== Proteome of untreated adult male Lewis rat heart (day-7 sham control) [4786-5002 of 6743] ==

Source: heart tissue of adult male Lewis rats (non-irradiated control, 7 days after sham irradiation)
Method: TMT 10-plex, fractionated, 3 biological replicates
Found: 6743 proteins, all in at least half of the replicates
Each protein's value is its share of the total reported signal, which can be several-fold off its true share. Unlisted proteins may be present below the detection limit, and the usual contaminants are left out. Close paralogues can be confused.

Plbd2 Putative phospholipase B-like 2 [14 ppm]
Bloc1s1 Biogenesis of lysosome-related organelles complex 1 subunit 1 [14 ppm]
Tmem135 Transmembrane protein 135 [14 ppm]
Trappc1 Trafficking protein particle complex subunit 1 [14 ppm]
Rogdi Protein rogdi homolog [14 ppm]
Cib1 Calcium and integrin-binding protein 1 [14 ppm]
Mettl3 Methyltransferase-like 3 [14 ppm]
Agpat1 1-acyl-sn-glycerol-3-phosphate acyltransferase [14 ppm]
Fam114a1 Family with sequence similarity 114, member A1 [14 ppm]
Ftsj3 pre-rRNA 2'-O-ribose RNA methyltransferase FTSJ3 [14 ppm]
Uqcr11 Cytochrome b-c1 complex subunit 10 [14 ppm]
Vps37b VPS37B, ESCRT-I subunit [14 ppm]
Sema3b Semaphorin 3B [14 ppm]
Eif4e3 Eukaryotic translation initiation factor 4E family member 3 [14 ppm]
Ctsz Cathepsin Z [14 ppm]
Krit1 KRIT1, ankyrin repeat containing [14 ppm]
ORAI1 Calcium release-activated calcium modulator 1 [14 ppm]
Txndc9 Txndc9 protein [14 ppm]
Wdr6 tRNA (34-2'-O)-methyltransferase regulator WDR6 [14 ppm]
Hps5 Serum amyloid A4 [14 ppm]
Ubr5 E3 ubiquitin-protein ligase UBR5 [14 ppm]
Atp11c Phospholipid-transporting ATPase [14 ppm]
Cep135 Centrosomal protein 135 [14 ppm]
Selenom Selenoprotein M [14 ppm]
A0A0G2KAB3 Uncharacterized protein [13 ppm]
Txnip Thioredoxin-interacting protein [13 ppm]
Pcbd1 Pterin-4-alpha-carbinolamine dehydratase [13 ppm]
Lipt2 Putative lipoyltransferase 2, mitochondrial [13 ppm]
Tmem126b Complex I assembly factor TMEM126B, mitochondrial [13 ppm]
Pafah1b2 Platelet-activating factor acetylhydrolase IB subunit alpha2 [13 ppm]
Cpn1 Carboxypeptidase N catalytic chain [13 ppm]
Spg21 Maspardin [13 ppm]
Eif2d Eukaryotic translation initiation factor 2D [13 ppm]
Dnm1 Dynamin-1 [13 ppm]
RGD1309104 Similar to RIKEN cDNA 1700025G04 gene [13 ppm]
Polr2e DNA-directed RNA polymerases I, II, and III subunit RPABC1 [13 ppm]
Cox11 COX11, cytochrome c oxidase copper chaperone [13 ppm]
Brpf1 Bromodomain and PHD finger-containing, 1 [13 ppm]
Tarbp2 RISC-loading complex subunit TARBP2 [13 ppm]
Rnf141 RING finger protein 141 [13 ppm]
RGD1560065 Similar to RIKEN cDNA 2410004B18 [13 ppm]
Zyg11b Zyg-11 family member B, cell cycle regulator [13 ppm]
Frmd8 FERM domain-containing protein 8 [13 ppm]
Lsm8 LSM8 homolog, U6 small nuclear RNA associated (S. cerevisiae) [13 ppm]
Cnn2 Calponin [13 ppm]
Otud7b OTU deubiquitinase 7B [13 ppm]
Q8CJD2 Guanylyl cyclase alpha 1 subunit [13 ppm]
Grn Granulin, isoform CRA_c [13 ppm]
Ctdspl2 CTD small phosphatase-like protein 2 [13 ppm]
Prpf38a PRP38 pre-mRNA processing factor 38 (Yeast) domain containing A (Predicted), isoform CRA_b [13 ppm]
Bud31 Protein BUD31 homolog [13 ppm]
Alg11 ALG11, alpha-1,2-mannosyltransferase [13 ppm]
Ccdc186 [13 ppm]
Coro2b Coronin [13 ppm]
Trir Telomerase RNA component interacting RNase [13 ppm]
Myo9a Unconventional myosin-IXa [13 ppm]
Rcor1 REST corepressor 1 [13 ppm]
Tbc1d23 TBC1 domain family, member 23 [13 ppm]
Habp2 Factor VII-activating protease [13 ppm]
Soga1 Suppressor of glucose, autophagy-associated 1 [13 ppm]
Camsap2 Calmodulin-regulated spectrin-associated protein 2 [13 ppm]
Cdc42ep4 CDC42 effector protein (Rho GTPase binding) 4 (Predicted), isoform CRA_a [13 ppm]
Nras GTPase NRas [13 ppm]
Smyd5 SET and MYND domain containing 5 (Predicted) [13 ppm]
D3ZS15 Uncharacterized protein [13 ppm]
Synj2 Synaptojanin-2 [13 ppm]
A0A1L1WKF1 Eukaryotic translation initiation factor 2B [13 ppm]
Ptpn6 Tyrosine-protein phosphatase non-receptor type 6 [13 ppm]
Spcs1 Signal peptidase complex subunit 1 [13 ppm]
Exosc6 Exosome component 6 [13 ppm]
Wipf1 WAS/WASL-interacting protein family member 1 [13 ppm]
Alg13 UDP-N-acetylglucosamine transferase subunit ALG13 [13 ppm]
Btbd1 BTB (POZ) domain containing 1 [13 ppm]
Tmem51 Similar to BC003277 protein (Predicted), isoform CRA_a [13 ppm]
Fkbp11 Peptidylprolyl isomerase [13 ppm]
Gbp3 Guanylate-binding protein 3 [13 ppm]
Ap4m1 AP-4 complex subunit mu-1 [13 ppm]
Mtg1 Mitochondrial GTPase 1 [13 ppm]
Slc44a1 CDW92 antigen, isoform CRA_b [13 ppm]
Rhob Rho-related GTP-binding protein RhoB [13 ppm]
Ctsl Procathepsin L [13 ppm]
Fen1 Flap endonuclease 1 [13 ppm]
Neu1 Neuraminidase 1 [13 ppm]
Naa30 N(alpha)-acetyltransferase 30, NatC catalytic subunit [13 ppm]
Ptcd1 Pentatricopeptide repeat-containing protein 1, mitochondrial [13 ppm]
Ldah Lipid droplet-associated hydrolase [13 ppm]
Ttc27 RCG61872, isoform CRA_c [13 ppm]
RGD1307100 Similar to RIKEN cDNA D630029K19 [13 ppm]
Cfap36 Cilia- and flagella-associated protein 36 [13 ppm]
F1MAS3 Uncharacterized protein [13 ppm]
Map3k7 Mitogen-activated protein kinase kinase kinase 7 [13 ppm]
Trmt112 Similar to RIKEN cDNA 0610038D11 (Predicted), isoform CRA_b [13 ppm]
Lyar Cell growth-regulating nucleolar protein [13 ppm]
Slc22a3 Solute carrier family 22 member 3 [13 ppm]
Arsa Arylsulfatase A [13 ppm]
Vsir Platelet receptor Gi24 [13 ppm]
Ints2 Integrator complex subunit 2 [13 ppm]
Nup35 Nucleoporin NUP35 [13 ppm]
Myl1 Myosin light chain 1/3, skeletal muscle isoform [13 ppm]
Tdrd7 Tudor domain-containing protein 7 [13 ppm]
Pf4 Platelet factor 4 [13 ppm]
Vat1l Vesicle amine transport 1-like [13 ppm]
Cdk2ap2 Cyclin-dependent kinase 2-associated protein [13 ppm]
Plscr2 Phospholipid scramblase [13 ppm]
Gucy1a2 Guanylate cyclase soluble subunit alpha-2 [13 ppm]
Commd2 COMM domain containing 2 (Predicted), isoform CRA_c [13 ppm]
Uvrag Similar to UV radiation resistance associated, isoform CRA_d [13 ppm]
Meox2 Homeobox protein MOX-2 [13 ppm]
Ostf1 Osteoclast-stimulating factor 1 [13 ppm]
Anp32b Acidic leucine-rich nuclear phosphoprotein 32 family member B [13 ppm]
Sfr1 Swi5-dependent recombination DNA repair protein 1 homolog [13 ppm]
Srrm1 Serine and arginine repetitive matrix 1 [13 ppm]
Chpt1 Cholinephosphotransferase 1 [13 ppm]
Zhx3 Zinc fingers and homeoboxes protein 3 [13 ppm]
Polr3a DNA-directed RNA polymerase subunit [13 ppm]
Srsf11 Similar to splicing factor p54, isoform CRA_b [13 ppm]
Atg4b Cysteine protease ATG4B [13 ppm]
AK6 Adenylate kinase isoenzyme 6 [13 ppm]
Tgfbr3 Transforming growth factor beta receptor type 3 [13 ppm]
Sec14l1 SEC14-like lipid-binding 1 [13 ppm]
Fbxl4 F-box and leucine-rich repeat protein 4 [13 ppm]
Gtpbp10 Claudin 12 (Predicted) [13 ppm]
Sephs1 Selenophosphate synthetase 1 [13 ppm]
Znf830 Zinc finger protein 830 [13 ppm]
Slc41a3 Solute carrier family 41 member 3 [13 ppm]
Ap5s1 Adaptor-related protein complex 5 subunit sigma 1 [13 ppm]
Gatc Glutamyl-tRNA(Gln) amidotransferase subunit C, mitochondrial [13 ppm]
Rab8b Ras-related protein Rab-8B [13 ppm]
Abcb9 ABC-type oligopeptide transporter ABCB9 [13 ppm]
Mettl5 Methyltransferase-like 5 [13 ppm]
Srsf9 Serine/arginine-rich splicing factor 9 [13 ppm]
Mthfr Methylenetetrahydrofolate reductase [13 ppm]
Sbk1 Serine/threonine-protein kinase SBK1 [13 ppm]
Taf6 TAF6 RNA polymerase II, TATA box binding protein (TBP)-associated factor [13 ppm]
Tsr2 RCG38965, isoform CRA_a [13 ppm]
Ints9 Integrator complex subunit 9-like [13 ppm]
Pank2 Pantothenate kinase 2 [13 ppm]
Vti1a Vesicle transport through interaction with t-SNAREs homolog 1A [13 ppm]
Tox4 Epidermal Langerhans cell protein LCP1 [13 ppm]
Arhgap44 Rho GTPase-activating protein 44 [13 ppm]
Rbbp5 RB-binding protein 5, histone lysine methyltransferase complex subunit [13 ppm]
Ythdf2 YTH domain family 2 (Predicted) [13 ppm]
Eml3 Echinoderm microtubule-associated protein-like 3 [13 ppm]
Heatr3 HEAT repeat-containing 3 [13 ppm]
Gng10 Guanine nucleotide-binding protein subunit gamma [13 ppm]
Tstd3 Similar to CG12279-PA [13 ppm]
Ibtk Inhibitor of Bruton tyrosine kinase [13 ppm]
Snrpg RCG56468, isoform CRA_b [13 ppm]
Nol11 Nucleolar protein 11 [13 ppm]
Herc3 HECT and RLD domain-containing E3 ubiquitin protein ligase 3 [13 ppm]
LOC100910979 Interferon-inducible GTPase 1-like [12 ppm]
Uba7 Ubiquitin-like modifier-activating enzyme 7 [12 ppm]
Polr2c Polymerase (RNA) II (DNA directed) polypeptide C, 33kDa [12 ppm]
Cdc34 Cell division cycle 34 [12 ppm]
Zc3h7a Zinc finger CCCH type-containing 7 A [12 ppm]
Cant1 Soluble calcium-activated nucleotidase 1 [12 ppm]
Rpf2 Brix domain containing 1 [12 ppm]
Timp3 Metalloproteinase inhibitor 3 [12 ppm]
Dvl3 Dishevelled segment polarity protein 3 [12 ppm]
Ankrd50 Ankyrin repeat domain 50 [12 ppm]
Ppp4r3a Protein phosphatase 4, regulatory subunit 3A [12 ppm]
Dusp22 Dual specificity phosphatase 22 (Predicted), isoform CRA_a [12 ppm]
Man2a1 Alpha-mannosidase 2 [12 ppm]
Nudt4 Diphosphoinositol polyphosphate phosphohydrolase 2 [12 ppm]
Traf2 Tnf receptor-associated factor 2 [12 ppm]
Ppic Peptidyl-prolyl cis-trans isomerase [12 ppm]
Prtfdc1 Hypoxanthine phosphoribosyltransferase [12 ppm]
Adh1c ADH-like protein [12 ppm]
Tbc1d22a TBC1 domain family, member 22a [12 ppm]
Add2 Beta-adducin [12 ppm]
Arhgap23 Rho GTPase-activating protein 23 [12 ppm]
Nsdhl Sterol-4-alpha-carboxylate 3-dehydrogenase, decarboxylating [12 ppm]
RGD1563482 RGD1563482 protein [12 ppm]
Pfn2 Profilin [12 ppm]
Tex9 RCG56676, isoform CRA_b [12 ppm]
Pex16 Peroxisomal membrane protein PEX16 [12 ppm]
Exosc2 Exosome component 2 [12 ppm]
Pon2 Serum paraoxonase/arylesterase 2 [12 ppm]
Rap2b Ras-related protein Rap-2b [12 ppm]
Rer1 Protein RER1 [12 ppm]
Sgf29 SAGA-associated factor 29 [12 ppm]
Rps27l Small ribosomal subunit protein eS27-like [12 ppm]
Tfb1m Dimethyladenosine transferase 1, mitochondrial [12 ppm]
Tbl1xr1 Transducin (Beta)-like 1X-linked receptor 1 (Predicted) [12 ppm]
Cmtr1 Cap-specific mRNA (nucleoside-2'-O-)-methyltransferase 1 [12 ppm]
Cmtm3 CKLF-like MARVEL transmembrane domain containing 3 (Predicted) [12 ppm]
Dpep2 Dipeptidase 2 [12 ppm]
Slc38a1 Sodium-coupled neutral amino acid symporter 1 [12 ppm]
Sgce Epsilon-sarcoglycan [12 ppm]
Slc35a1 Solute carrier family 35 (CMP-sialic acid transporter), member 1 (Predicted) [12 ppm]
Atp6v0a2 V-type proton ATPase subunit a [12 ppm]
Pdcd2l Programmed cell death 2-like [12 ppm]
Pafah1b3 Platelet-activating factor acetylhydrolase IB subunit alpha1 [12 ppm]
Pnpla2 Patatin-like phospholipase domain-containing protein 2 [12 ppm]
Slc25a23 Solute carrier family 25 member 23 [12 ppm]
Zfand6 AN1-type zinc finger protein 6 [12 ppm]
RGD1308601 Similar to hypothetical protein [12 ppm]
Dmxl2 Dmx-like 2 [12 ppm]
Tvp23b Golgi apparatus membrane protein TVP23 homolog [12 ppm]
Rimbp2 RIMS-binding protein 2 [12 ppm]
Ripk1 Receptor (TNFRSF)-interacting serine-threonine kinase 1 (Predicted) [12 ppm]
Naa16 N(alpha)-acetyltransferase 16, NatA auxiliary subunit [12 ppm]
Neu3 Sialidase-3 [12 ppm]
Mgat2 Alpha-1,6-mannosyl-glycoprotein 2-beta-N-acetylglucosaminyltransferase [12 ppm]
Pxk PX domain-containing protein kinase-like protein [12 ppm]
Rexo4 REX4 homolog, 3'-5' exonuclease [12 ppm]
Nbn Nibrin [12 ppm]
Ankrd28 Ankyrin repeat domain 28 [12 ppm]
Pip4p2 Type 2 phosphatidylinositol 4,5-bisphosphate 4-phosphatase [12 ppm]
RGD1359108 Similar to RIKEN cDNA 3110043O21 [12 ppm]
Rgn Regucalcin [12 ppm]
Gfap Glial fibrillary acidic protein [12 ppm]
Wdr18 RCG29171, isoform CRA_a [12 ppm]
Zc3h11a Zinc finger CCCH-type-containing 11A [12 ppm]
Aven Apoptosis and caspase activation inhibitor [12 ppm]
Ahsa2 Activator of HSP90 ATPase homolog 2 [12 ppm]
Rps29 Small ribosomal subunit protein uS14 [12 ppm]